# Cerebral arteries compared with adjacent parenchyma in non-demented human cortex

Laser microdissection was used to cut arteries and the neighbouring parenchyma from formalin-fixed, paraffin-embedded cortical sections of non-demented human donors, and the two regions were compared by label-free DIA-PASEF mass spectrometry. Arteries were identified by staining for alpha-smooth muscle actin, a marker of vascular smooth muscle.

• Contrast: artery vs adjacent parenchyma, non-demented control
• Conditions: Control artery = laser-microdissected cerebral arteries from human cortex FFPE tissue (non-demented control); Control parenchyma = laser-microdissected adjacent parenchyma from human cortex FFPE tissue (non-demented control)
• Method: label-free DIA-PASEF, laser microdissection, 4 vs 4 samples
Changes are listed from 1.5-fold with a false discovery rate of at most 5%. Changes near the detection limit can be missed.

Of 389 proteins tested, 118 were higher and 80 lower in “Control artery” than in “Control parenchyma”.

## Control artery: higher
Hemoglobin subunit alpha (HBA1) [P69905]: 60x, 4/4 agree, q=2e-06; Hemoglobin subunit delta (HBD) [P02042]: 57x, 4/4 agree, q=3e-06; Hemoglobin subunit beta (HBB) [P68871]: 55x, 4/4 agree, q=2e-06; Collagen alpha-1(IV) chain (COL4A1) [P02462]: 18x, 4/4 agree, q=9e-05; Talin-1 (TLN1) [Q9Y490]: 10x, 4/4 agree, q=5e-05; Vimentin (VIM) [P08670]: 9.8x, 4/4 agree, q=2e-05; Solute carrier family 2, facilitated glucose transporter member 1 (SLC2A1) [P11166]: 7.6x, 4/4 agree, q=9e-05; Prelamin-A/C (LMNA) [P02545]: 6.8x, 4/4 agree, q=9e-05; Myosin light polypeptide 6 (MYL6) [P60660]: 6.4x, 4/4 agree, q=9e-05; Heat shock protein beta-1 (HSPB1) [P04792]: 6.2x, 4/4 agree, q=0.001; Myosin-11 (MYH11) [P35749]: 5.8x, 4/4 agree, q=0.006; Tropomyosin alpha-1 chain (TPM1) [P09493]: 5.5x, 4/4 agree, q=0.0004; Carbonic anhydrase 2 (CA2) [P00918]: 5.2x, 4/4 agree, q=2e-05; Galectin-3 (LGALS3) [P17931]: 5x, 4/4 agree, q=0.0008; Methanethiol oxidase (SELENBP1) [Q13228]: 5x, 4/4 agree, q=4e-05; Alpha-actinin-1 (ACTN1) [P12814]: 4.6x, 4/4 agree, q=0.001; Alpha-actinin-4 (ACTN4) [O43707]: 4.3x, 4/4 agree, q=0.0005; Fibrinogen alpha chain (FGA) [P02671]: 4.3x, 4/4 agree, q=0.007; Myosin light chain kinase, smooth muscle (MYLK) [Q15746]: 4.2x, 4/4 agree, q=0.002; Myosin-9 (MYH9) [P35579]: 4.1x, 4/4 agree, q=0.0002; Apolipoprotein E (APOE) [P02649]: 4.1x, 2/2 agree, q=0.009; Fibronectin (FN1) [P02751]: 4x, 4/4 agree, q=0.004; Clusterin (CLU) [P10909]: 3.7x, 4/4 agree, q=0.008; Fibrinogen gamma chain (FGG) [P02679]: 3.7x, 4/4 agree, q=0.03; Histone H1.4 (H1-4/H1-3/H1-2) [P10412]: 3.6x, 4/4 agree, q=0.0002; Histone H4 (H4C1) [P62805]: 3.4x, 4/4 agree, q=0.0005.
Aldo-keto reductase family 1 member C3 (AKR1C3/AKR1C1) [P42330]: 3.3x, 2/2 agree, q=0.02; Cell surface glycoprotein MUC18 (MCAM) [P43121]: 3.3x, 4/4 agree, q=0.01; Peroxiredoxin-2 (PRDX2) [P32119]: 3.3x, 4/4 agree, q=9e-05; Alpha-2-macroglobulin (A2M) [P01023]: 3.2x, 4/4 agree, q=0.02; Immunoglobulin heavy constant alpha 1 (IGHA1) [P01876]: 3.2x, 3/3 agree, q=0.007; Complement C3 (C3) [P01024]: 3.2x, 4/4 agree, q=0.04; EH domain-containing protein 2 (EHD2) [Q9NZN4]: 3.1x, 4/4 agree, q=0.005; Annexin A1 (ANXA1) [P04083]: 3x, 4/4 agree, q=0.001; Neuroblast differentiation-associated protein AHNAK (AHNAK) [Q09666]: 3x, 4/4 agree, q=0.02; Histone H3-7 (H3-7) [Q5TEC6]: 2.9x, 4/4 agree, q=0.0005; Microtubule-associated protein 4 (MAP4) [P27816]: 2.9x, 2/2 agree, q=0.002; Tropomyosin alpha-4 chain (TPM4) [P67936]: 2.8x, 4/4 agree, q=0.004; Putative protein-lysine deacylase ABHD14B (ABHD14B) [Q96IU4]: 2.8x, 4/4 agree, q=0.004; Protein S100-A8 (S100A8) [P05109]: 2.7x, 4/4 agree, q=0.005; Cathepsin B (CTSB) [P07858]: 2.6x, 4/4 agree, q=0.001; Histone H2A type 1-B/E (H2AC4/H2AC25/H2AC6) [P04908]: 2.6x, 4/4 agree, q=0.0005; Annexin A2 (ANXA2) [P07355]: 2.5x, 4/4 agree, q=0.007; Histone H2A.Z (H2AZ1/H2AZ2) [P0C0S5]: 2.5x, 4/4 agree, q=0.0008; Small ribosomal subunit protein uS2 (RPSA) [P08865]: 2.5x, 2/2 agree, q=0.01; Annexin A5 (ANXA5) [P08758]: 2.4x, 4/4 agree, q=0.0005; Nucleolin (NCL) [P19338]: 2.4x, 2/2 agree, q=0.03; Peroxiredoxin-6 (PRDX6) [P30041]: 2.4x, 4/4 agree, q=0.003; Gelsolin (GSN) [P06396]: 2.4x, 4/4 agree, q=0.005; F-actin-capping protein subunit alpha-2 (CAPZA2) [P47755]: 2.4x, 4/4 agree, q=0.007; Glucose-6-phosphate 1-dehydrogenase (G6PD) [P11413]: 2.3x, 3/3 agree, q=0.001; Lamin-B2 (LMNB2) [Q03252]: 2.3x, 4/4 agree, q=0.005.
Immunoglobulin heavy constant gamma 1 (IGHG1) [P01857]: 2.3x, 4/4 agree, q=0.03; Transaldolase (TALDO1) [P37837]: 2.2x, 4/4 agree, q=0.003; NADH-cytochrome b5 reductase 3 (CYB5R3) [P00387]: 2.2x, 4/4 agree, q=0.007; Complement C4-A (C4A/C4B) [P0C0L4]: 2.2x, 4/4 agree, q=0.02; Actin-related protein 3 (ACTR3) [P61158]: 2.2x, 2/2 agree, q=0.02; Histone H2B type 1-J (H2BC11/H2BC17/H2BC3/…) [P06899]: 2.1x, 4/4 agree, q=0.004; Heterogeneous nuclear ribonucleoprotein A3 (HNRNPA3) [P51991]: 2.1x, 2/2 agree, q=0.04; Heterogeneous nuclear ribonucleoprotein U (HNRNPU) [Q00839]: 2.1x, 4/4 agree, q=0.002; Actin, cytoplasmic 1 (ACTB/ACTG1) [P60709]: 2.1x, 4/4 agree, q=0.006; Epoxide hydrolase 1 (EPHX1) [P07099]: 2x, 4/4 agree, q=0.002; Radixin (RDX) [P35241]: 2x, 4/4 agree, q=0.01; Dolichyl-diphosphooligosaccharide--protein glycosyltransferase subunit 1 (RPN1) [P04843]: 1.9x, 4/4 agree, q=0.005; Septin-11 (SEPTIN11) [Q9NVA2]: 1.9x, 2/2 agree, q=0.008; Albumin (ALB) [P02768]: 1.9x, 4/4 agree, q=0.02; Protein disulfide-isomerase A6 (PDIA6) [Q15084]: 1.9x, 4/4 agree, q=0.02; Cathepsin D (CTSD) [P07339]: 1.9x, 4/4 agree, q=0.01; Endophilin-A1 (SH3GL2) [Q99962]: 1.8x, 2/2 agree, q=0.03; Beta-actin-like protein 2 (ACTBL2) [Q562R1]: 1.8x, 4/4 agree, q=0.02; Adenosylhomocysteinase (AHCY) [P23526]: 1.8x, 3/3 agree, q=0.03; Profilin-1 (PFN1) [P07737]: 1.7x, 4/4 agree, q=0.01; 6-phosphogluconolactonase (PGLS) [O95336]: 1.7x, 4/4 agree, q=0.02; Ras-related protein Rap-1b (RAP1B/RAP1A) [P61224]: 1.7x, 2/2 agree, q=0.02; Heterogeneous nuclear ribonucleoproteins A2/B1 (HNRNPA2B1) [P22626]: 1.7x, 4/4 agree, q=0.006; Parkinson disease protein 7 (PARK7) [Q99497]: 1.6x, 4/4 agree, q=0.03; Cell division control protein 42 homolog (CDC42) [P60953]: 1.6x, 2/2 agree, q=0.05; Glutathione S-transferase omega-1 (GSTO1) [P78417]: 1.6x, 4/4 agree, q=0.03.
WD repeat-containing protein 1 (WDR1) [O75083]: 1.6x, 4/4 agree, q=0.02; 4-trimethylaminobutyraldehyde dehydrogenase (ALDH9A1) [P49189]: 1.6x, 4/4 agree, q=0.02; Calpain-1 catalytic subunit (CAPN1) [P07384]: 1.6x, 4/4 agree, q=0.02; Transitional endoplasmic reticulum ATPase (VCP) [P55072]: 1.6x, 4/4 agree, q=0.02; Elongation factor 2 (EEF2) [P13639]: 1.6x, 4/4 agree, q=0.03; ATP-dependent RNA helicase DDX39A (DDX39A/DDX39B) [O00148]: 1.5x, 3/3 agree, q=0.03.

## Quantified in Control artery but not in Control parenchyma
Band 3 anion transport protein (SLC4A1) [P02730]: 4/4 replicates; Collagen alpha-2(IV) chain (COL4A2) [P08572]: 4/4 replicates; Carbonic anhydrase 1 (CA1) [P00915]: 4/4 replicates; Collagen alpha-1(VI) chain (COL6A1) [P12109]: 4/4 replicates; Laminin subunit beta-2 (LAMB2) [P55268]: 4/4 replicates; Laminin subunit gamma-1 (LAMC1) [P11047]: 4/4 replicates; Collagen alpha-2(VI) chain (COL6A2) [P12110]: 4/4 replicates; Spectrin beta chain, erythrocytic (SPTB) [P11277]: 4/4 replicates; Caveolae-associated protein 3 (CAVIN3) [Q969G5]: 4/4 replicates; Laminin subunit alpha-5 (LAMA5) [O15230]: 4/4 replicates; Myosin regulatory light polypeptide 9 (MYL9) [P24844]: 4/4 replicates; Hemoglobin subunit gamma-1 (HBG1/HBG2) [P69891]: 4/4 replicates; Ankyrin-1 (ANK1) [P16157]: 4/4 replicates; Spectrin alpha chain, erythrocytic 1 (SPTA1) [P02549]: 4/4 replicates; Flavin reductase (NADPH) (BLVRB) [P30043]: 4/4 replicates; Bisphosphoglycerate mutase (BPGM) [P07738]: 4/4 replicates; Vinculin (VCL) [P18206]: 4/4 replicates; Collagen alpha-1(XVIII) chain (COL18A1) [P39060]: 4/4 replicates; Collagen alpha-1(I) chain (COL1A1) [P02452]: 4/4 replicates; Amine oxidase [copper-containing] 3 (AOC3) [Q16853]: 4/4 replicates; Tubulointerstitial nephritis antigen-like (TINAGL1) [Q9GZM7]: 4/4 replicates; Fibrillin-1 (FBN1) [P35555]: 4/4 replicates; Protein-glutamine gamma-glutamyltransferase 2 (TGM2) [P21980]: 4/4 replicates; Ras-related protein R-Ras (RRAS) [P10301]: 4/4 replicates; Nidogen-2 (NID2) [Q14112]: 4/4 replicates; Basal cell adhesion molecule (BCAM) [P50895]: 4/4 replicates; EMILIN-1 (EMILIN1) [Q9Y6C2]: 4/4 replicates; Tensin-1 (TNS1) [Q9HBL0]: 4/4 replicates; Transgelin (TAGLN) [Q01995]: 4/4 replicates.
Stomatin (STOM) [P27105]: 4/4 replicates; Prolargin (PRELP) [P51888]: 4/4 replicates; Utrophin (UTRN) [P46939]: 4/4 replicates; Integrin alpha-7 (ITGA7) [Q13683]: 4/4 replicates; Ras suppressor protein 1 (RSU1) [Q15404]: 4/4 replicates.

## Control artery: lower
Myelin basic protein (MBP) [P02686]: 6.5x, 4/4 agree, q=0.004; Myelin-oligodendrocyte glycoprotein (MOG) [Q16653]: 4.9x, 4/4 agree, q=0.003; Myelin proteolipid protein (PLP1) [P60201]: 4.5x, 4/4 agree, q=0.002; Sodium/potassium-transporting ATPase subunit beta-1 (ATP1B1) [P05026]: 4.4x, 3/3 agree, q=0.0002; Creatine kinase U-type, mitochondrial (CKMT1A) [P12532]: 4.3x, 3/3 agree, q=0.0005; Synapsin-1 (SYN1) [P17600]: 4.2x, 4/4 agree, q=0.0006; Calcium/calmodulin-dependent protein kinase type II subunit alpha (CAMK2A) [Q9UQM7]: 4x, 4/4 agree, q=0.0002; Myelin-associated glycoprotein (MAG) [P20916]: 3.9x, 4/4 agree, q=0.002; Thy-1 membrane glycoprotein (THY1) [P04216]: 3.9x, 4/4 agree, q=0.0002; Syntaxin-1B (STX1B) [P61266]: 3.9x, 4/4 agree, q=0.0002; Dynamin-1 (DNM1) [Q05193]: 3.7x, 4/4 agree, q=9e-05; 2',3'-cyclic-nucleotide 3'-phosphodiesterase (CNP) [P09543]: 3.7x, 4/4 agree, q=0.005; Syntaxin-binding protein 1 (STXBP1) [P61764]: 3.6x, 4/4 agree, q=0.0003; Neurofilament heavy polypeptide (NEFH) [P12036]: 3.5x, 4/4 agree, q=0.02; Tubulin beta-4A chain (TUBB4A) [P04350]: 3.5x, 4/4 agree, q=0.02; Tubulin beta-2A chain (TUBB2A) [Q13885]: 3.5x, 4/4 agree, q=0.0003; Sodium/potassium-transporting ATPase subunit alpha-1 (ATP1A1) [P05023]: 3.5x, 4/4 agree, q=0.0003; V-type proton ATPase subunit D (ATP6V1D) [Q9Y5K8]: 3.4x, 4/4 agree, q=0.0008; Neurofilament light polypeptide (NEFL) [P07196]: 3.4x, 4/4 agree, q=0.008.
Cytochrome c1, heme protein, mitochondrial (CYC1) [P08574]: 3.3x, 4/4 agree, q=0.001; Alpha-internexin (INA) [Q16352]: 3.3x, 4/4 agree, q=0.004; Non-selective voltage-gated ion channel VDAC2 (VDAC2) [P45880]: 3.1x, 4/4 agree, q=0.001; NADH dehydrogenase [ubiquinone] 1 alpha subcomplex subunit 13 (NDUFA13) [Q9P0J0]: 3.1x, 4/4 agree, q=0.002; Cytochrome c oxidase subunit 2 (MT-CO2) [P00403]: 2.9x, 4/4 agree, q=0.004; Alpha-crystallin B chain (CRYAB) [P02511]: 2.9x, 4/4 agree, q=0.008; Guanine nucleotide-binding protein G(I)/G(S)/G(T) subunit beta-1 (GNB1) [P62873]: 2.7x, 4/4 agree, q=0.0008; Vesicle-fusing ATPase (NSF) [P46459]: 2.7x, 4/4 agree, q=0.002; Clathrin heavy chain 1 (CLTC) [Q00610]: 2.6x, 4/4 agree, q=0.0008; Tubulin alpha-4A chain (TUBA4A) [P68366]: 2.6x, 4/4 agree, q=0.001; Guanine nucleotide-binding protein G(o) subunit alpha (GNAO1) [P09471]: 2.6x, 4/4 agree, q=0.0008; Immunoglobulin superfamily member 8 (IGSF8) [Q969P0]: 2.6x, 4/4 agree, q=0.003; Septin-8 (SEPTIN8) [Q92599]: 2.6x, 2/2 agree, q=0.02; V-type proton ATPase subunit B, brain isoform (ATP6V1B2) [P21281]: 2.5x, 4/4 agree, q=0.0008; Tyrosine-protein phosphatase non-receptor type substrate 1 (SIRPA) [P78324]: 2.5x, 4/4 agree, q=0.0006; Syntaxin-1A (STX1A) [Q16623]: 2.5x, 2/2 agree, q=0.004; 14-3-3 protein gamma (YWHAG) [P61981]: 2.5x, 4/4 agree, q=0.002; Aspartate aminotransferase, mitochondrial (GOT2) [P00505]: 2.4x, 4/4 agree, q=0.002; Citrate synthase, mitochondrial (CS) [O75390]: 2.4x, 4/4 agree, q=0.002.
Vesicle-associated membrane protein 2 (VAMP2) [P63027]: 2.3x, 3/3 agree, q=0.006; Glycerophosphocholine cholinephosphodiesterase ENPP6 (ENPP6) [Q6UWR7]: 2.3x, 2/2 agree, q=0.02; Protein phosphatase 3 catalytic subunit alpha (PPP3CA) [Q08209]: 2.2x, 4/4 agree, q=0.004; Neurofascin (NFASC) [O94856]: 2.2x, 4/4 agree, q=0.002; Tubulin beta-3 chain (TUBB3) [Q13509]: 2.2x, 4/4 agree, q=0.008; Malate dehydrogenase, mitochondrial (MDH2) [P40926]: 2.2x, 4/4 agree, q=0.001; Microtubule-associated protein 1A (MAP1A) [P78559]: 2.2x, 4/4 agree, q=0.03; Synaptosomal-associated protein 25 (SNAP25) [P60880]: 2.2x, 4/4 agree, q=0.03; Tubulin beta chain (TUBB) [P07437]: 2.2x, 4/4 agree, q=0.003; Cytochrome b-c1 complex subunit 2, mitochondrial (UQCRC2) [P22695]: 2.1x, 2/2 agree, q=0.02; Hexokinase-1 (HK1) [P19367]: 2.1x, 4/4 agree, q=0.004; ATP synthase F(1) complex subunit beta, mitochondrial (ATP5F1B) [P06576]: 2.1x, 4/4 agree, q=0.004; ATP synthase peripheral stalk subunit b, mitochondrial (ATP5PB) [P24539]: 2.1x, 3/3 agree, q=0.002; Tubulin alpha-1A chain (TUBA1A) [Q71U36]: 2x, 4/4 agree, q=0.02; V-type proton ATPase catalytic subunit A (ATP6V1A) [P38606]: 2x, 3/3 agree, q=0.006; Pyruvate dehydrogenase E1 component subunit alpha, somatic form, mitochondrial (PDHA1) [P08559]: 2x, 4/4 agree, q=0.007; Pyruvate dehydrogenase E1 component subunit beta, mitochondrial (PDHB) [P11177]: 2x, 3/3 agree, q=0.002; cAMP-dependent protein kinase type II-beta regulatory subunit (PRKAR2B) [P31323]: 2x, 3/3 agree, q=0.03; Tenascin-R (TNR) [Q92752]: 2x, 4/4 agree, q=0.04.
Cytosolic acyl coenzyme A thioester hydrolase (ACOT7) [O00154]: 2x, 2/2 agree, q=0.02; Microtubule-associated protein 1B (MAP1B) [P46821]: 1.9x, 4/4 agree, q=0.004; ATP synthase F(1) complex subunit delta, mitochondrial (ATP5F1D) [P30049]: 1.9x, 3/3 agree, q=0.03; ATP synthase F(1) complex subunit alpha, mitochondrial (ATP5F1A) [P25705]: 1.9x, 4/4 agree, q=0.008; Cytochrome c (CYCS) [P99999]: 1.9x, 4/4 agree, q=0.01; Heat shock 70 kDa protein 12A (HSPA12A) [O43301]: 1.9x, 3/3 agree, q=0.008; NADH-ubiquinone oxidoreductase 75 kDa subunit, mitochondrial (NDUFS1) [P28331]: 1.9x, 4/4 agree, q=0.006; Band 4.1-like protein 3 (EPB41L3) [Q9Y2J2]: 1.9x, 2/2 agree, q=0.02; Cytochrome b-c1 complex subunit 1, mitochondrial (UQCRC1) [P31930]: 1.8x, 4/4 agree, q=0.04; Creatine kinase B-type (CKB) [P12277]: 1.7x, 4/4 agree, q=0.03; AP-2 complex subunit beta (AP2B1) [P63010]: 1.7x, 4/4 agree, q=0.03; Dihydropyrimidinase-related protein 2 (DPYSL2) [Q16555]: 1.7x, 4/4 agree, q=0.02; Aconitate hydratase, mitochondrial (ACO2) [Q99798]: 1.7x, 4/4 agree, q=0.02; Dihydrolipoyllysine-residue succinyltransferase component of 2-oxoglutarate dehydrogenase complex, mitochondrial (DLST) [P36957]: 1.7x, 4/4 agree, q=0.02; Neural cell adhesion molecule L1 (L1CAM) [P32004]: 1.7x, 3/3 agree, q=0.02; Ubiquitin carboxyl-terminal hydrolase isozyme L1 (UCHL1) [P09936]: 1.7x, 2/2 agree, q=0.03; Glucose-6-phosphate isomerase (GPI) [P06744]: 1.7x, 4/4 agree, q=0.02; Stress-70 protein, mitochondrial (HSPA9) [P38646]: 1.6x, 4/4 agree, q=0.03; Tubulin polymerization-promoting protein (TPPP) [O94811]: 1.6x, 4/4 agree, q=0.03.
Elongation factor Tu, mitochondrial (TUFM) [P49411]: 1.6x, 4/4 agree, q=0.008; Cell adhesion molecule 4 (CADM4) [Q8NFZ8]: 1.6x, 4/4 agree, q=0.04; 10 kDa heat shock protein, mitochondrial (HSPE1) [P61604]: 1.6x, 4/4 agree, q=0.02; Prohibitin 1 (PHB1) [P35232]: 1.5x, 4/4 agree, q=0.03.

The artery side is richer in blood components, including hemoglobins, red-cell band 3, spectrin and ankyrin-1, and fibrinogen chains. It is also richer in basement-membrane and extracellular-matrix proteins such as collagen IV and VI, laminins and fibrillin-1, and in smooth-muscle contractile proteins such as MYH11, MYLK and MYL9. The parenchyma side is richer in myelin proteins (MBP, MOG, PLP1, MAG), synaptic proteins and mitochondrial respiratory components.